Protein ERGIC-53 (Lman1) in Mesocricetus auratus

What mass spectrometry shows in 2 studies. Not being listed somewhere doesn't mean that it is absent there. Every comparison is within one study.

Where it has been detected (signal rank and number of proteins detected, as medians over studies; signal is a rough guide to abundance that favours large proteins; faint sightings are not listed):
BHK-21 cells  #270 of 7000 (1 study)
inferior colliculus  #2600 of 5000 (1 study)

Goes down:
4 °C cold exposure vs 37 °C, in hamster BHK-21 fibroblast cells: 1.4× (n=4)